Proximity labelling of the RAF1 catalytic domain versus GFP control with TurboID in amino acid-starved human cells

RAF1 (C-RAF) is a serine/threonine kinase in the MAPK/ERK pathway that phosphorylates MEK1 and MEK2. Here its isolated catalytic domain, which lacks the N-terminal regulatory region and is constitutively active, was fused to the promiscuous biotin ligase TurboID and expressed from a doxycycline-inducible construct at close to endogenous levels in human cultured cells. Cells were deprived of amino acids for 30 minutes and given biotin for 15 minutes, and biotinylated proteins were collected on streptavidin beads. GFP fused to TurboID, treated the same way, serves as the control for non-specific labelling.

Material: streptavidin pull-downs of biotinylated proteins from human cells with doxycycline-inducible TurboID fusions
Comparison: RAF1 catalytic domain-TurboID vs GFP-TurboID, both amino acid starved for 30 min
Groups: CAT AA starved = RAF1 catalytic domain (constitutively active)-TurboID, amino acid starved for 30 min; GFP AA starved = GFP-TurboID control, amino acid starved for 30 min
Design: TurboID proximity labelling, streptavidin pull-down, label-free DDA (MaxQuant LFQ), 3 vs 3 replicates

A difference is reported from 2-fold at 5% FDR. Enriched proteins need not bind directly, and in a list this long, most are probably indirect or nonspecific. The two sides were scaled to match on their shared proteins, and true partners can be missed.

Of 2514 proteins compared, 247 were enriched.

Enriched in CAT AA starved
AH receptor-interacting protein (AIP): 21x, 3/3 agree; RAF proto-oncogene serine/threonine-protein kinase (RAF1): 17x, 3/3 agree; Hsp90 co-chaperone Cdc37 (CDC37): 16x, 3/3 agree; Tetratricopeptide repeat protein 4 (TTC4): 11x, 3/3 agree; Ubiquitin carboxyl-terminal hydrolase 11 (USP11): 11x, 3/3 agree; YEATS domain-containing protein 2 (YEATS2): 9x, 3/3 agree; Phosphatidylinositol-3,5-bisphosphate 3-phosphatase MTMR4 (MTMR4): 7.4x, 3/3 agree; Golgin subfamily A member 3 (GOLGA3): 7.3x, 3/3 agree; Peptidyl-prolyl cis-trans isomerase D (PPID): 6.7x, 3/3 agree; Cysteine-rich protein 2-binding protein (KAT14): 6x, 3/3 agree; Dynein axonemal assembly factor 10 (DNAAF10): 6x, 3/3 agree; Small ribosomal subunit protein mS35 (MRPS35): 5.7x, 3/3 agree; Sacsin (SACS): 5.4x, 3/3 agree; Claspin (CLSPN): 5.3x, 3/3 agree; Transcriptional adapter 3 (TADA3): 5.2x, 3/3 agree; Ubiquitin-like modifier-activating enzyme 6 (UBA6): 5.1x, 3/3 agree; Unconventional prefoldin RPB5 interactor 1 (URI1): 5x, 3/3 agree; Phosphoribosylformylglycinamidine synthase (PFAS): 4.8x, 3/3 agree; Small ribosomal subunit protein bS1m (MRPS28): 4.8x, 3/3 agree; BAG family molecular chaperone regulator 2 (BAG2): 4.8x, 3/3 agree; RNA polymerase II-associated protein 3 (RPAP3): 4.8x, 3/3 agree; GPN-loop GTPase 1 (GPN1): 4.7x, 3/3 agree; PIH1 domain-containing protein 1 (PIH1D1): 4.6x, 3/3 agree; Lysine-specific demethylase 5C (KDM5C): 4.5x, 3/3 agree; Tetratricopeptide repeat protein 1 (TTC1): 4.5x, 3/3 agree; Tripartite motif-containing protein 26 (TRIM26): 4.5x, 3/3 agree; RNA polymerase II-associated protein 1 (RPAP1): 4.5x, 3/3 agree; Dual specificity mitogen-activated protein kinase kinase 2 (MAP2K2): 4.4x, 3/3 agree; DENN domain-containing protein 4C (DENND4C): 4.3x, 3/3 agree; Peptidyl-prolyl cis-trans isomerase FKBP4 (FKBP4): 4.2x, 3/3 agree.
Dual specificity mitogen-activated protein kinase kinase 1 (MAP2K1): 4.1x, 3/3 agree; Protein SGT1 homolog (SUGT1): 4x, 3/3 agree; Protein mono-ADP-ribosyltransferase PARP4 (PARP4): 4x, 3/3 agree; Small ribosomal subunit protein mS26 (MRPS26): 4x, 3/3 agree; Catenin beta-1 (CTNNB1): 4x, 3/3 agree; DNA replication ATP-dependent helicase/nuclease DNA2 (DNA2): 3.9x, 3/3 agree; Tetratricopeptide repeat protein 12 (TTC12): 3.8x, 3/3 agree; RPA-related protein RADX (RADX): 3.8x, 3/3 agree; ASNSD1 upstream open reading frame protein (ASDURF): 3.8x, 3/3 agree; Hsp90 co-chaperone Cdc37-like 1 (CDC37L1): 3.7x, 3/3 agree; Phosphatidylinositol 3-kinase regulatory subunit gamma (PIK3R3): 3.7x, 3/3 agree; C2 domain-containing protein 3 (C2CD3): 3.7x, 3/3 agree; Small ribosomal subunit protein mS25 (MRPS25): 3.6x, 3/3 agree; Small ribosomal subunit protein mS23 (MRPS23): 3.6x, 3/3 agree; Small ribosomal subunit protein mS27 (MRPS27): 3.6x, 3/3 agree; Nischarin (NISCH): 3.5x, 3/3 agree; Multivesicular body subunit 12A (MVB12A): 3.5x, 3/3 agree; Small ribosomal subunit protein mS39 (PTCD3): 3.5x, 3/3 agree; Glomulin (GLMN): 3.5x, 3/3 agree; Erythroid differentiation-related factor 1 (EDRF1): 3.5x, 3/3 agree; Calcyclin-binding protein (CACYBP): 3.3x, 3/3 agree; Histone-binding protein RBBP7 (RBBP7): 3.2x, 3/3 agree; Nuclear migration protein nudC (NUDC): 3.2x, 3/3 agree; DNA-directed RNA polymerase II subunit RPB2 (POLR2B): 3.2x, 3/3 agree; Small ribosomal subunit protein mS31 (MRPS31): 3.2x, 3/3 agree; Scaffold protein ILK (ILK): 3.2x, 3/3 agree; Methionine synthase (MTR): 3.2x, 3/3 agree; Small ribosomal subunit protein bS6m (MRPS6): 3.1x, 3/3 agree; BRISC complex subunit Abraxas 2 (ABRAXAS2): 3.1x, 3/3 agree; Small ribosomal subunit protein uS10m (MRPS10): 3.1x, 3/3 agree.
Ubiquitin carboxyl-terminal hydrolase 47 (USP47): 3.1x, 3/3 agree; DNA-directed RNA polymerase III subunit RPC1 (POLR3A): 3.1x, 3/3 agree; Afadin- and alpha-actinin-binding protein (SSX2IP): 3x, 3/3 agree; Nuclear receptor coactivator 4 (NCOA4): 3x, 3/3 agree; DmX-like protein 1 (DMXL1): 3x, 3/3 agree; Serine/threonine-protein phosphatase 6 regulatory ankyrin repeat subunit C (ANKRD52): 3x, 3/3 agree; Insulin receptor substrate 4 (IRS4): 3x, 3/3 agree; Protein DENND6A (DENND6A): 3x, 3/3 agree; BRISC and BRCA1-A complex member 2 (BABAM2): 3x, 3/3 agree; UDP-N-acetylglucosamine--peptide N-acetylglucosaminyltransferase 110 kDa subunit (OGT): 2.9x, 3/3 agree; DmX-like protein 2 (DMXL2): 2.9x, 3/3 agree; Small ribosomal subunit protein mS34 (MRPS34): 2.9x, 3/3 agree; Protein FAM193A (FAM193A): 2.9x, 3/3 agree; DNA-directed RNA polymerase III subunit RPC2 (POLR3B): 2.9x, 3/3 agree; Transcription initiation factor TFIID subunit 7 (TAF7): 2.9x, 3/3 agree; Lys-63-specific deubiquitinase BRCC36 (BRCC3): 2.9x, 3/3 agree; Mediator of RNA polymerase II transcription subunit 4 (MED4): 2.9x, 3/3 agree; Intermembrane lipid transfer protein VPS13A (VPS13A): 2.8x, 3/3 agree; Centrosomal protein kizuna (KIZ): 2.8x, 3/3 agree; Coiled-coil domain-containing protein 138 (CCDC138): 2.8x, 3/3 agree; Prefoldin subunit 6 (PFDN6): 2.8x, 3/3 agree; PMS1 protein homolog 1 (PMS1): 2.8x, 3/3 agree; Golgi-associated PDZ and coiled-coil motif-containing protein (GOPC): 2.8x, 3/3 agree; E3 ubiquitin-protein ligase PDZRN3 (PDZRN3): 2.8x, 3/3 agree; DnaJ homolog subfamily C member 12 (DNAJC12): 2.8x, 3/3 agree; ATPase family gene 2 protein homolog A (AFG2A): 2.7x, 3/3 agree; Phosphatidylinositol 3-kinase regulatory subunit beta (PIK3R2): 2.7x, 3/3 agree; Cerebellar degeneration-related protein 2 (CDR2): 2.7x, 3/3 agree; LIM and senescent cell antigen-like-containing domain protein 1 (LIMS1/LIMS2): 2.7x, 3/3 agree; Cytoplasmic dynein 2 heavy chain 1 (DYNC2H1): 2.7x, 3/3 agree.
Ras suppressor protein 1 (RSU1): 2.7x, 3/3 agree; Kelch-like protein 13 (KLHL13): 2.7x, 3/3 agree; Ubiquitin carboxyl-terminal hydrolase 9X (USP9X): 2.7x, 3/3 agree; Signal transducer and activator of transcription 2 (STAT2): 2.7x, 3/3 agree; Small ribosomal subunit protein mS40 (MRPS18B): 2.7x, 3/3 agree; Small ribosomal subunit protein mS22 (MRPS22): 2.7x, 3/3 agree; Ras GTPase-activating protein nGAP (RASAL2): 2.7x, 3/3 agree; Bridge-like lipid transfer protein family member 3B (BLTP3B): 2.7x, 3/3 agree; Heat shock protein HSP 90-alpha (HSP90AA1): 2.7x, 3/3 agree; Phosphatidylinositol-3-phosphate phosphatase MTMR1 (MTMR1): 2.6x, 3/3 agree; Serine/threonine-protein phosphatase 6 regulatory subunit 2 (PPP6R2): 2.6x, 3/3 agree; Centrosomal protein of 162 kDa (CEP162): 2.6x, 3/3 agree; DnaJ homolog subfamily C member 21 (DNAJC21): 2.6x, 3/3 agree; Microtubule-associated tumor suppressor 1 (MTUS1): 2.6x, 3/3 agree; DNA damage-binding protein 1 (DDB1): 2.6x, 3/3 agree; DIS3-like exonuclease 1 (DIS3L): 2.6x, 3/3 agree; ADP-ribosylation factor-like protein 15 (ARL15): 2.6x, 3/3 agree; Adenomatous polyposis coli protein (APC): 2.6x, 3/3 agree; Little elongation complex subunit 2 (ICE2): 2.6x, 3/3 agree; Phosducin-like protein (PDCL): 2.6x, 3/3 agree; Serine/threonine-protein phosphatase 6 regulatory subunit 1 (PPP6R1): 2.6x, 3/3 agree; Flap endonuclease GEN homolog 1 (GEN1): 2.6x, 3/3 agree; Isoaspartyl peptidase/L-asparaginase (ASRGL1): 2.5x, 3/3 agree; Striatin-interacting protein 1 (STRIP1): 2.5x, 3/3 agree; mRNA export factor GLE1 (GLE1): 2.5x, 3/3 agree; Armadillo repeat-containing X-linked protein 5 (ARMCX5): 2.5x, 3/3 agree; Kinesin-like protein KIF1B (KIF1B): 2.5x, 3/3 agree; Ubiquitin carboxyl-terminal hydrolase 19 (USP19): 2.5x, 3/3 agree; Huntingtin-interacting protein 1-related protein (HIP1R): 2.5x, 3/3 agree; Beta-adrenergic receptor kinase 1 (GRK2): 2.5x, 3/3 agree.
Fidgetin-like protein 1 (FIGNL1): 2.5x, 3/3 agree; G-protein coupled receptor-associated sorting protein 2 (GPRASP2): 2.5x, 3/3 agree; Coatomer subunit epsilon (COPE): 2.5x, 3/3 agree; DNA polymerase epsilon catalytic subunit A (POLE): 2.5x, 3/3 agree; Spindle and kinetochore-associated protein 3 (SKA3): 2.5x, 3/3 agree; Signal-induced proliferation-associated 1-like protein 1 (SIPA1L1): 2.5x, 3/3 agree; Serine/threonine-protein phosphatase 6 catalytic subunit (PPP6C): 2.5x, 3/3 agree; Mediator of RNA polymerase II transcription subunit 12 (MED12): 2.4x, 3/3 agree; Sorting nexin-5 (SNX5): 2.4x, 3/3 agree; Putative RNA polymerase II subunit B1 CTD phosphatase RPAP2 (RPAP2): 2.4x, 3/3 agree; Survival motor neuron protein (SMN1): 2.4x, 3/3 agree; CCR4-NOT transcription complex subunit 2 (CNOT2): 2.4x, 3/3 agree; Protein CASC3 (CASC3): 2.4x, 3/3 agree; tRNA (34-2'-O)-methyltransferase regulator WDR6 (WDR6): 2.4x, 3/3 agree; Tudor domain-containing protein 3 (TDRD3): 2.4x, 3/3 agree; Stathmin-3 (STMN3): 2.4x, 3/3 agree; Intraflagellar transport protein 74 homolog (IFT74): 2.4x, 3/3 agree; Cytoplasmic tRNA 2-thiolation protein 2 (CTU2): 2.4x, 3/3 agree; Probable E3 ubiquitin-protein ligase MID2 (MID2): 2.4x, 3/3 agree; E3 ubiquitin-protein ligase ZFP91 (ZFP91): 2.4x, 3/3 agree; Serine/threonine-protein phosphatase 6 regulatory subunit 3 (PPP6R3): 2.4x, 3/3 agree; tRNA (cytidine(32)/guanosine(34)-2'-O)-methyltransferase (FTSJ1): 2.4x, 3/3 agree; Tyrosine-protein kinase JAK1 (JAK1): 2.4x, 3/3 agree; Superkiller complex protein 2 (SKIC2): 2.4x, 3/3 agree; Autophagy-related protein 2 homolog B (ATG2B): 2.4x, 3/3 agree; Peroxisomal ATPase PEX1 (PEX1): 2.4x, 3/3 agree; Protein unc-45 homolog A (UNC45A): 2.4x, 3/3 agree; eEF1A lysine and N-terminal methyltransferase (METTL13): 2.4x, 3/3 agree; Ubiquitin carboxyl-terminal hydrolase 15 (USP15): 2.3x, 3/3 agree; SLAIN motif-containing protein 2 (SLAIN2): 2.3x, 3/3 agree.
Eukaryotic translation initiation factor 4E transporter (EIF4ENIF1): 2.3x, 3/3 agree; Phosphatidylinositol 3-kinase regulatory subunit alpha (PIK3R1): 2.3x, 3/3 agree; Intraflagellar transport protein 172 homolog (IFT172): 2.3x, 3/3 agree; Protein aurora borealis (BORA): 2.3x, 3/3 agree; Sodium channel and clathrin linker 1 (SCLT1): 2.3x, 3/3 agree; DNA-directed RNA polymerases I, II, and III subunit RPABC1 (POLR2E): 2.3x, 3/3 agree; Tubulin monoglutamylase TTLL4 (TTLL4): 2.3x, 3/3 agree; Kinesin-like protein KIF7 (KIF7): 2.3x, 3/3 agree; Serine hydroxymethyltransferase, cytosolic (SHMT1): 2.3x, 3/3 agree; Kinesin-like protein KIF20B (KIF20B): 2.3x, 3/3 agree; Helicase SRCAP (SRCAP): 2.3x, 3/3 agree; General transcription factor 3C polypeptide 1 (GTF3C1): 2.3x, 3/3 agree; Lethal(2) giant larvae protein homolog 1 (LLGL1): 2.3x, 3/3 agree; Cytosolic carboxypeptidase 1 (AGTPBP1): 2.3x, 3/3 agree; ATP-binding cassette sub-family E member 1 (ABCE1): 2.3x, 3/3 agree; Prefoldin subunit 5 (PFDN5): 2.3x, 3/3 agree; General transcription and DNA repair factor IIH helicase subunit XPD (ERCC2): 2.3x, 3/3 agree; Phosphatidylinositol 4-phosphate 3-kinase C2 domain-containing subunit alpha (PIK3C2A): 2.3x, 3/3 agree; Protein salvador homolog 1 (SAV1): 2.3x, 3/3 agree; Exocyst complex component 6 (EXOC6): 2.3x, 3/3 agree; Protein ecdysoneless homolog (ECD): 2.3x, 3/3 agree; DNA-directed RNA polymerase III subunit RPC5 (POLR3E): 2.2x, 3/3 agree; Fanconi anemia group J protein (BRIP1): 2.2x, 3/3 agree; DNA polymerase alpha subunit B (POLA2): 2.2x, 3/3 agree; Zinc-regulated GTPase metalloprotein activator 1E (ZNG1E/ZNG1C/ZNG1F): 2.2x, 3/3 agree; Protein AAR2 homolog (AAR2): 2.2x, 3/3 agree; Separin (ESPL1): 2.2x, 3/3 agree; Intraflagellar transport protein 46 homolog (IFT46): 2.2x, 3/3 agree; E3 ubiquitin-protein ligase CHIP (STUB1): 2.2x, 3/3 agree; MAP7 domain-containing protein 3 (MAP7D3): 2.2x, 3/3 agree.
5-taurinomethyluridine-[tRNA] synthase subunit MTO1, mitochondrial (MTO1): 2.2x, 3/3 agree; Cap-specific mRNA (nucleoside-2'-O-)-methyltransferase 1 (CMTR1): 2.2x, 3/3 agree; Methylosome subunit pICln (CLNS1A): 2.2x, 3/3 agree; Small ribosomal subunit protein uS5m (MRPS5): 2.2x, 3/3 agree; 3'-5' RNA helicase YTHDC2 (YTHDC2): 2.2x, 3/3 agree; Terminal uridylyltransferase 7 (TUT7): 2.2x, 3/3 agree; Prefoldin subunit 2 (PFDN2): 2.2x, 3/3 agree; Protein FAM117B (FAM117B): 2.2x, 3/3 agree; Intraflagellar transport protein 27 homolog (IFT27): 2.2x, 3/3 agree; Large subunit GTPase 1 homolog (LSG1): 2.2x, 3/3 agree; Protein flightless-1 homolog (FLII): 2.2x, 3/3 agree; WD repeat-containing protein 62 (WDR62): 2.2x, 3/3 agree; Serine/threonine-protein phosphatase 6 regulatory ankyrin repeat subunit A (ANKRD28): 2.2x, 3/3 agree; Protein argonaute-3 (AGO3): 2.2x, 3/3 agree; Anaphase-promoting complex subunit 1 (ANAPC1): 2.1x, 3/3 agree; S-adenosylhomocysteine hydrolase-like protein 1 (AHCYL1): 2.1x, 3/3 agree; Stromal interaction molecule 2 (STIM2): 2.1x, 3/3 agree; Protein arginine N-methyltransferase 5 (PRMT5): 2.1x, 3/3 agree; Midasin (MDN1): 2.1x, 3/3 agree; Transport and Golgi organization protein 6 homolog (TANGO6): 2.1x, 3/3 agree; RanBP2-like and GRIP domain-containing protein 3 (RGPD3/RGPD4): 2.1x, 3/3 agree; A-kinase anchor protein 11 (AKAP11): 2.1x, 3/3 agree; Protein FAM83B (FAM83B): 2.1x, 3/3 agree; SRSF protein kinase 2 (SRPK2): 2.1x, 2/2 agree; Erbin (ERBIN): 2.1x, 3/3 agree; Bifunctional purine biosynthesis protein ATIC (ATIC): 2.1x, 3/3 agree; Protein PRR14L (PRR14L): 2.1x, 3/3 agree; E3 ubiquitin-protein ligase Praja-2 (PJA2): 2.1x, 3/3 agree; BBSome complex member BBS7 (BBS7): 2.1x, 3/3 agree; Protein PRRC2B (PRRC2B): 2.1x, 3/3 agree.
RANBP2-like and GRIP domain-containing protein 5/6 (RGPD5/RGPD8): 2.1x, 3/3 agree; Centriole and centriolar satellite protein OFD1 (OFD1): 2.1x, 3/3 agree; Pericentriolar material 1 protein (PCM1): 2.1x, 3/3 agree; Spindle and centriole-associated protein 1 (SPICE1): 2.1x, 3/3 agree; Eukaryotic translation initiation factor 2A (EIF2A): 2.1x, 3/3 agree; Kelch-like ECH-associated protein 1 (KEAP1): 2.1x, 3/3 agree; SERPINE1 mRNA-binding protein 1 (SERBP1): 2.1x, 3/3 agree; Centrosomal protein of 152 kDa (CEP152): 2.1x, 3/3 agree; Rho-associated protein kinase 1 (ROCK1): 2.1x, 3/3 agree; C-myc promoter-binding protein (DENND4A): 2.1x, 3/3 agree; Small ribosomal subunit protein mS29 (DAP3): 2.1x, 3/3 agree; Centrosomal protein of 131 kDa (CEP131): 2x, 3/3 agree; Coiled-coil domain-containing protein 102A (CCDC102A): 2x, 3/3 agree; Centrosomal protein of 192 kDa (CEP192): 2x, 3/3 agree; Transformation/transcription domain-associated protein (TRRAP): 2x, 3/3 agree; Zinc finger protein 281 (ZNF281): 2x, 3/3 agree; Striatin-4 (STRN4): 2x, 3/3 agree; Serine/threonine-protein kinase ATR (ATR): 2x, 3/3 agree; Superkiller complex protein 3 (SKIC3): 2x, 3/3 agree; DNA-directed RNA polymerase III subunit RPC4 (POLR3D): 2x, 3/3 agree; UDP-N-acetylglucosamine transferase subunit ALG13 (ALG13): 2x, 3/3 agree; E3 ubiquitin-protein ligase HUWE1 (HUWE1): 2x, 3/3 agree; WD repeat-containing protein 81 (WDR81): 2x, 3/3 agree; Serine/threonine-protein kinase SIK2 (SIK2): 2x, 3/3 agree; DNA-directed RNA polymerase I subunit RPA1 (POLR1A): 2x, 3/3 agree; RecQ-like DNA helicase BLM (BLM): 2x, 3/3 agree.

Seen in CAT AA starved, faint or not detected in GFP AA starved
Ribosomal protein S6 kinase beta-1 (RPS6KB1): 3/3 replicates; Prolyl endopeptidase (PREP): 3/3 replicates; Lysine-specific demethylase 5B (KDM5B): 3/3 replicates; Rho GTPase-activating protein 23 (ARHGAP23): 3/3 replicates; Trinucleotide repeat-containing gene 6C protein (TNRC6C): 3/3 replicates; BTB/POZ domain-containing protein KCTD20 (KCTD20): 3/3 replicates; UMP-CMP kinase (CMPK1): 3/3 replicates; ZZ-type zinc finger-containing protein 3 (ZZZ3): 3/3 replicates; Intraflagellar transport protein 22 homolog (IFT22): 3/3 replicates; Egl nine homolog 1 (EGLN1): 3/3 replicates; WD repeat-containing protein 48 (WDR48): 3/3 replicates.

The most enriched neighbours include Hsp90 co-chaperones such as CDC37, AIP, TTC4 and PPID, the Hsp70 co-chaperone BAG2, and parts of the R2TP/prefoldin-like machinery (URI1, RPAP3, PIH1D1, PFDN6). This fits the known dependence of RAF kinases on the Hsp90–CDC37 system. The downstream kinase MEK2 (MAP2K2) is also enriched, and S6 kinase 1 (RPS6KB1) was detected with the RAF1 catalytic domain construct but not in the GFP control; proximity labelling marks neighbours within a short radius, not necessarily direct binding partners.